## Amino acids and acylcarnitines in soleus muscle of Ndufs4 knockout versus wild-type mice

Ndufs4 encodes an accessory subunit of mitochondrial complex I, and mice lacking it develop a fatal encephalomyopathy resembling human Leigh syndrome. Soleus muscle, a slow-twitch oxidative muscle, was collected from male knockout and wild-type mice aged 45 to 50 days after an overnight fast. A targeted panel of amino acids, carnitine and acylcarnitines was compared between the genotypes.

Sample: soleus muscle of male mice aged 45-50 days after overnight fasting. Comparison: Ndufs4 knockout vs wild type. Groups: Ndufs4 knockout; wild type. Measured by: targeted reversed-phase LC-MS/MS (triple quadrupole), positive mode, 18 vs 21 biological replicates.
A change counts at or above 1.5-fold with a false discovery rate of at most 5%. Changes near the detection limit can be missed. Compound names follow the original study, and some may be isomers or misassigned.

Of 45 compounds compared, none was higher and 8 lower in “Ndufs4 knockout” than in “wild type”.

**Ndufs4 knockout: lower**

| Molecule | Fold change | Same direction in | q |
| --- | --- | --- | --- |
| Dimethylglycine | 2.8-fold | 18/18 | 1e-08 |
| Aminoadipic acid | 2.4-fold | 17/18 | 0.0001 |
| CAR 4:0 | 2.1-fold | 17/18 | 0.0006 |
| CAR 4:0(3Me) | 2-fold | 16/18 | 0.002 |
| CAR 16:0 | 1.9-fold | 17/18 | 0.02 |
| cis-4-Hydroxyproline | 1.9-fold | 16/18 | 0.002 |
| CAR 6:0 | 1.9-fold | 16/18 | 0.01 |
| CAR 14:0 | 1.9-fold | 16/18 | 0.05 |

Most of the decreased metabolites are acylcarnitines, both short-chain (butyryl, isovaleryl, hexanoyl) and long-chain (myristoyl, palmitoyl). Dimethylglycine, aminoadipic acid and cis-4-hydroxyproline are lower as well. At this age the knockout mice are already sick and eat less, so some differences may reflect whole-body condition as well as the muscle's own complex I defect.